# PRKAG1 5'-AMP-activated protein kinase subunit gamma-1, Bos taurus

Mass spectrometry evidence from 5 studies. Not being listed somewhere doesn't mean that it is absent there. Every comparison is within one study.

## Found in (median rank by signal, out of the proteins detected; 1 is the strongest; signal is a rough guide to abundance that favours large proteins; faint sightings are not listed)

  kidney	no. 1900 of 5200 (1 study)
  anterior pituitary	no. 2000 of 3800 (1 study)
  granulosa cells	no. 2100 of 4100 (1 study)
  arcuate nucleus	no. 2900 of 4300 (1 study)
  myoblasts	no. 3200 of 4800 (1 study)